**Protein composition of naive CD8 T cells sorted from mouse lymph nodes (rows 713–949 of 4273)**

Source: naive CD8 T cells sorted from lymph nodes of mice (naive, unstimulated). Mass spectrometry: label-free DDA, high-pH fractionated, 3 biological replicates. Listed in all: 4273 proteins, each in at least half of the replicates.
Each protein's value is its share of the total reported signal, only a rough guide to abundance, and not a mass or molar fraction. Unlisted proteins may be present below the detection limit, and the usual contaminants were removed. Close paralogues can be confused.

rank,gene name,protein name,abundance (ppm),detected in
713,Adk,Adenosine kinase,190,3/3
714,Nap1l1,Nucleosome assembly protein 1-like 1,190,3/3
715,Ptges3,Prostaglandin E synthase 3,190,3/3
716,Psmd11,26S proteasome non-ATPase regulatory subunit 11,190,3/3
717,Hmox2,Heme oxygenase 2,190,3/3
718,Psmd1,26S proteasome non-ATPase regulatory subunit 1,190,3/3
719,Prps2,Ribose-phosphate pyrophosphokinase 2,190,3/3
720,Dpf2,Zinc finger protein ubi-d4,190,3/3
721,Sf1,Splicing factor 1,190,3/3
722,Sec61a1,Protein transport protein Sec61 subunit alpha isoform 1,190,3/3
723,Ccar1,Cell division cycle and apoptosis regulator protein 1,180,3/3
724,Stim1,Stromal interaction molecule 1,180,3/3
725,Gspt1,Eukaryotic peptide chain release factor GTP-binding subunit ERF3A,180,3/3
726,Ppib,Peptidyl-prolyl cis-trans isomerase B,180,3/3
727,Rab6a,Ras-related protein Rab-6A,180,3/3
728,Dnttip2,Deoxynucleotidyltransferase terminal-interacting protein 2,180,3/3
729,Csrp1,Cysteine and glycine-rich protein 1,180,3/3
730,Rnmt,mRNA cap guanine-N(7) methyltransferase,180,3/3
731,Esd,S-formylglutathione hydrolase,180,3/3
732,Psmd7,26S proteasome non-ATPase regulatory subunit 7,180,3/3
733,Psmc4,26S proteasome regulatory subunit 6B,180,3/3
734,Znf207,BUB3-interacting and GLEBS motif-containing protein ZNF207,180,3/3
735,Slc25a4,ADP/ATP translocase 1,180,3/3
736,Mta2,Metastasis-associated protein MTA2,180,3/3
737,Ppp1r12a,Protein phosphatase 1 regulatory subunit 12A,180,3/3
738,Txnl1,Thioredoxin-like protein 1,180,3/3
739,Tars1,"Threonine--tRNA ligase 1, cytoplasmic",180,3/3
740,Gtpbp1,GTP-binding protein 1,180,3/3
741,Srrm1,Serine/arginine repetitive matrix protein 1,180,3/3
742,Sugt1,Protein SGT1 homolog,180,3/3
743,Rbm14,RNA-binding protein 14,180,3/3
744,Got1,"Aspartate aminotransferase, cytoplasmic",180,3/3
745,Rab5c,Ras-related protein Rab-5C,180,3/3
746,Thop1,Thimet oligopeptidase,180,3/3
747,Nsf,Vesicle-fusing ATPase,180,3/3
748,Csk,Tyrosine-protein kinase CSK,180,3/3
749,Pdia4,Protein disulfide-isomerase A4,180,3/3
750,Prdx6,Peroxiredoxin-6,180,3/3
751,Strn,Striatin,180,3/3
752,Idh3b,Isocitrate dehydrogenase,180,3/3
753,Khdrbs1,"KH domain-containing, RNA-binding, signal transduction-associated protein 1",180,3/3
754,Dnajb1,DnaJ homolog subfamily B member 1,170,3/3
755,Exosc10,Exosome complex component 10,170,3/3
756,Ftl1,Ferritin light chain 1,170,3/3
757,Nat10,RNA cytidine acetyltransferase,170,3/3
758,Sec13,Protein SEC13 homolog,170,3/3
759,Pqbp1,Polyglutamine-binding protein 1,170,3/3
760,H2bc18,Histone H2B type 2-B,170,3/3
761,Usp39,Ubiquitin carboxyl-terminal hydrolase 39,170,3/3
762,Ipo5,Importin-5,170,3/3
763,Atrx,Transcriptional regulator ATRX,170,3/3
764,Ddx18,ATP-dependent RNA helicase DDX18,170,3/3
765,Psmd12,26S proteasome non-ATPase regulatory subunit 12,170,3/3
766,Brd4,Bromodomain-containing protein 4,170,3/3
767,Acly,ATP-citrate synthase,170,3/3
768,Heatr1,HEAT repeat-containing protein 1,170,3/3
769,Gmps,GMP synthase [glutamine-hydrolyzing],170,3/3
770,Prkcsh,Glucosidase 2 subunit beta,170,3/3
771,Sae1,SUMO-activating enzyme subunit 1,170,3/3
772,Mars1,"Methionine--tRNA ligase, cytoplasmic",170,3/3
773,Rigi,Antiviral innate immune response receptor RIG-I,170,3/3
774,Gtf2f2,General transcription factor IIF subunit 2,170,3/3
775,Psmb3,Proteasome subunit beta type-3,170,3/3
776,Nxf1,Nuclear RNA export factor 1,170,3/3
777,Acsf2,"Medium-chain acyl-CoA ligase ACSF2, mitochondrial",170,3/3
778,Cwc15,Spliceosome-associated protein CWC15 homolog,170,3/3
779,Rab10,Ras-related protein Rab-10,170,3/3
780,Arpc5,Actin-related protein 2/3 complex subunit 5,170,3/3
781,Rpl38,Large ribosomal subunit protein eL38,170,3/3
782,Pdcd10,Programmed cell death protein 10,170,3/3
783,Cpsf6,Cleavage and polyadenylation specificity factor subunit 6,170,3/3
784,Arrb2,Beta-arrestin-2,170,3/3
785,Ube2i,SUMO-conjugating enzyme UBC9,170,3/3
786,Rac1/Rac3,Ras-related C3 botulinum toxin substrate 1,170,3/3
787,Gtf2i,General transcription factor II-I,170,3/3
788,Dgka,Diacylglycerol kinase alpha,170,3/3
789,U2af1,Splicing factor U2AF 35 kDa subunit,170,3/3
790,Akap13,A-kinase anchor protein 13,170,3/3
791,Fkbp5,Peptidyl-prolyl cis-trans isomerase FKBP5,170,3/3
792,Mlec,Malectin,160,3/3
793,Bub3,Mitotic checkpoint protein BUB3,160,3/3
794,Actr1a,Alpha-centractin,160,3/3
795,H2bc26,Histone H2B type 3-B,160,2/3
796,Prkd2,Serine/threonine-protein kinase D2,160,3/3
797,Oxct1,"Succinyl-CoA:3-ketoacid coenzyme A transferase 1, mitochondrial",160,3/3
798,Hsd11b1,11-beta-hydroxysteroid dehydrogenase 1,160,3/3
799,Bzw2,eIF5-mimic protein 1,160,3/3
800,G6pdx,Glucose-6-phosphate 1-dehydrogenase X,160,3/3
801,Iars1,"Isoleucine--tRNA ligase, cytoplasmic",160,3/3
802,Utp14a,U3 small nucleolar RNA-associated protein 14 homolog A,160,3/3
803,Grb2,Growth factor receptor-bound protein 2,160,3/3
804,Lrrc47,Leucine-rich repeat-containing protein 47,160,3/3
805,Stag2,Cohesin subunit SA-2,160,3/3
806,Dctn1,Dynactin subunit 1,160,3/3
807,B4galnt1,"Beta-1,4 N-acetylgalactosaminyltransferase 1",160,3/3
808,Ripor2,Rho family-interacting cell polarization regulator 2,160,3/3
809,Zc3hav1,Zinc finger CCCH-type antiviral protein 1,160,3/3
810,Mbd1,Methyl-CpG-binding domain protein 1,160,3/3
811,Kif5b,Kinesin-1 heavy chain,160,3/3
812,Arhgap4,Rho GTPase activating protein 4,160,3/3
813,Srp68,Signal recognition particle subunit SRP68,160,3/3
814,Lonp1,"Lon protease homolog, mitochondrial",160,3/3
815,Arhgap1,Rho GTPase-activating protein 1,160,3/3
816,Tagln2,Transgelin-2,160,3/3
817,Atp5pb,"ATP synthase peripheral stalk subunit b, mitochondrial",160,3/3
818,Sec31a,Protein transport protein Sec31A,160,3/3
819,Ap1m1,AP-1 complex subunit mu-1,160,3/3
820,Suclg1,"Succinate--CoA ligase [ADP/GDP-forming] subunit alpha, mitochondrial",160,3/3
821,Tomm34,Mitochondrial import receptor subunit TOM34,160,3/3
822,Parp3,Protein mono-ADP-ribosyltransferase PARP3,160,3/3
823,Yy1,Transcriptional repressor protein YY1,160,3/3
824,Rplp2,Large ribosomal subunit protein P2,160,3/3
825,Nup205,Nucleoporin 205,160,3/3
826,Trip12,E3 ubiquitin-protein ligase TRIP12,160,3/3
827,Nup133,Nuclear pore complex protein Nup133,160,3/3
828,Hexb,Beta-hexosaminidase subunit beta,160,3/3
829,Flii,Protein flightless-1 homolog,160,3/3
830,Mtdh,Protein LYRIC,160,3/3
831,Bdh1,"D-beta-hydroxybutyrate dehydrogenase, mitochondrial",160,3/3
832,Ppa2,"Inorganic pyrophosphatase 2, mitochondrial",150,3/3
833,Ppp1r11,E3 ubiquitin-protein ligase PPP1R11,150,3/3
834,Akap8,A-kinase anchor protein 8,150,3/3
835,G3bp1,Ras GTPase-activating protein-binding protein 1,150,3/3
836,Rae1,mRNA export factor,150,3/3
837,Agk,"Acylglycerol kinase, mitochondrial",150,3/3
838,Samm50,Sorting and assembly machinery component 50 homolog,150,3/3
839,Magoh/Magohb,Protein mago nashi homolog,150,3/3
840,Ivd,"Isovaleryl-CoA dehydrogenase, mitochondrial",150,3/3
841,Cpsf1,Cleavage and polyadenylation specificity factor subunit 1,150,3/3
842,Kcnab2,Voltage-gated potassium channel subunit beta-2,150,3/3
843,Cmpk1,UMP-CMP kinase,150,3/3
844,Pes1,Pescadillo homolog,150,3/3
845,Xrcc5,X-ray repair cross-complementing protein 5,150,3/3
846,Rab8a,Ras-related protein Rab-8A,150,3/3
847,Mical1,[F-actin]-monooxygenase MICAL1,150,3/3
848,Nasp,Nuclear autoantigenic sperm protein,150,3/3
849,Lgals1,Galectin-1,150,3/3
850,Acap1,"Arf-GAP with coiled-coil, ANK repeat and PH domain-containing protein 1",150,3/3
851,Srsf10,Serine/arginine-rich splicing factor 10,150,3/3
852,Pepd,Xaa-Pro dipeptidase,150,3/3
853,Nifk,MKI67 FHA domain-interacting nucleolar phosphoprotein,150,3/3
854,Nae1,NEDD8-activating enzyme E1 regulatory subunit,150,3/3
855,Elp1,Elongator complex protein 1,150,3/3
856,Pus7,Pseudouridylate synthase 7 homolog,150,3/3
857,Qars1,Glutamine--tRNA ligase,150,3/3
858,Nup98,Nuclear pore complex protein Nup98-Nup96,150,3/3
859,Prrc2c,Protein PRRC2C,150,3/3
860,Arhgef6,Rho guanine nucleotide exchange factor 6,150,3/3
861,Rasgrp2,RAS guanyl-releasing protein 2,150,3/3
862,Bcap31,B-cell receptor-associated protein 31,150,3/3
863,Psmd4,26S proteasome non-ATPase regulatory subunit 4,150,3/3
864,Ubr4,E3 ubiquitin-protein ligase UBR4,150,3/3
865,Atl3,Atlastin-3,150,3/3
866,Riox2,Ribosomal oxygenase 2,150,3/3
867,Atp6v1a,V-type proton ATPase catalytic subunit A,150,3/3
868,Lrpprc,"Leucine-rich PPR motif-containing protein, mitochondrial",150,3/3
869,Npepps,Puromycin-sensitive aminopeptidase,150,3/3
870,Btf3,Transcription factor BTF3,150,3/3
871,Dnm1l,Dynamin-1-like protein,150,3/3
872,Prdx3,"Thioredoxin-dependent peroxide reductase, mitochondrial",150,3/3
873,Blmh,Bleomycin hydrolase,150,3/3
874,Pik3r1,Phosphatidylinositol 3-kinase regulatory subunit alpha,150,3/3
875,Dlat,"Dihydrolipoyllysine-residue acetyltransferase component of pyruvate dehydrogenase complex, mitochondrial",150,3/3
876,Gvin1,Interferon-induced very large GTPase 1,150,3/3
877,Kpna3,Importin subunit alpha-4,150,3/3
878,Ddx42,ATP-dependent RNA helicase DDX42,150,3/3
879,Chchd3,MICOS complex subunit Mic19,150,3/3
880,Fyb1,FYN-binding protein 1,150,3/3
881,Mapre1,Microtubule-associated protein RP/EB family member 1,150,3/3
882,Zranb2,Zinc finger Ran-binding domain-containing protein 2,140,3/3
883,Cbfb,Core-binding factor subunit beta,140,3/3
884,Wdr12,Ribosome biogenesis protein WDR12,140,3/3
885,Sash3,SAM and SH3 domain-containing protein 3,140,3/3
886,Msh6,DNA mismatch repair protein Msh6,140,3/3
887,Snx5,Sorting nexin-5,140,3/3
888,G3bp2,Ras GTPase-activating protein-binding protein 2,140,3/3
889,Chordc1,Cysteine and histidine-rich domain-containing protein 1,140,3/3
890,Yars1,"Tyrosine--tRNA ligase, cytoplasmic",140,3/3
891,Tmem43,Transmembrane protein 43,140,3/3
892,Srm,Spermidine synthase,140,3/3
893,Raver1,Ribonucleoprotein PTB-binding 1,140,3/3
894,Npepl1,Probable aminopeptidase NPEPL1,140,3/3
895,Tsr1,Pre-rRNA-processing protein TSR1 homolog,140,3/3
896,Hm13,Signal peptide peptidase,140,3/3
897,Gpd2,"Glycerol-3-phosphate dehydrogenase, mitochondrial",140,3/3
898,Rpl35a,Large ribosomal subunit protein eL33,140,3/3
899,Hnrnpll,Heterogeneous nuclear ribonucleoprotein L-like,140,3/3
900,Ywhah,14-3-3 protein eta,140,3/3
901,Iars2,"Isoleucine--tRNA ligase, mitochondrial",140,3/3
902,Txnrd1,"Thioredoxin reductase 1, cytoplasmic",140,3/3
903,Srpk1,SRSF protein kinase 1,140,3/3
904,Gtf2f1,General transcription factor IIF subunit 1,140,3/3
905,Ola1,Obg-like ATPase 1,140,3/3
906,Ppp1r8,Nuclear inhibitor of protein phosphatase 1,140,3/3
907,Ppid,Peptidyl-prolyl cis-trans isomerase D,140,3/3
908,Psma2,Proteasome subunit alpha type-2,140,3/3
909,Ndufs2,"NADH dehydrogenase [ubiquinone] iron-sulfur protein 2, mitochondrial",140,3/3
910,Gbp2,Guanylate-binding protein 2,140,3/3
911,Wdr46,WD repeat-containing protein 46,140,3/3
912,Apmap,Adipocyte plasma membrane-associated protein,140,3/3
913,Psmb4,Proteasome subunit beta type-4,140,3/3
914,Creb1,Cyclic AMP-responsive element-binding protein 1,140,3/3
915,Pitrm1,"Presequence protease, mitochondrial",140,3/3
916,Rbm28,RNA-binding protein 28,140,3/3
917,Git2,ARF GTPase-activating protein GIT2,140,3/3
918,Ptbp3,Polypyrimidine tract-binding protein 3,140,3/3
919,Psmb10,Proteasome subunit beta type-10,140,3/3
920,Psmb2,Proteasome subunit beta type-2,140,3/3
921,Cast,Calpastatin,140,3/3
922,Emg1,Ribosomal RNA small subunit methyltransferase NEP1,140,3/3
923,Naa15,"N-alpha-acetyltransferase 15, NatA auxiliary subunit",140,3/3
924,Sbds,Ribosome maturation protein SBDS,140,3/3
925,Rock1,Rho-associated protein kinase 1,140,3/3
926,Brix1,Ribosome biogenesis protein BRX1 homolog,140,3/3
927,Rras2,Ras-related protein R-Ras2,140,3/3
928,Msh2,DNA mismatch repair protein Msh2,140,3/3
929,Rab14,Ras-related protein Rab-14,130,3/3
930,Ctnnbl1,Beta-catenin-like protein 1,130,3/3
931,Usp14,Ubiquitin carboxyl-terminal hydrolase 14,130,3/3
932,Ahctf1,Protein ELYS,130,3/3
933,Poldip3,Polymerase delta-interacting protein 3,130,3/3
934,Ranbp3,Ran-binding protein 3,130,3/3
935,Zc3h11a,Zinc finger CCCH domain-containing protein 11A,130,3/3
936,Fh,"Fumarate hydratase, mitochondrial",130,3/3
937,Acadvl,"Very long-chain specific acyl-CoA dehydrogenase, mitochondrial",130,3/3
938,Surf6,Surfeit locus protein 6,130,3/3
939,Ebp,"3-beta-hydroxysteroid-Delta(8),Delta(7)-isomerase",130,3/3
940,Prpf31,U4/U6 small nuclear ribonucleoprotein Prp31,130,3/3
941,Thoc2,THO complex subunit 2,130,3/3
942,Mrto4,mRNA turnover protein 4 homolog,130,3/3
943,Slc25a11,Mitochondrial 2-oxoglutarate/malate carrier protein,130,3/3
944,Pak1ip1,p21-activated protein kinase-interacting protein 1,130,3/3
945,Rps28,Small ribosomal subunit protein eS28,130,3/3
946,Rela,Transcription factor p65,130,3/3
947,Xab2,Pre-mRNA-splicing factor SYF1,130,3/3
948,Tpm4,Tropomyosin alpha-4 chain,130,3/3
949,Tsn,Translin,130,3/3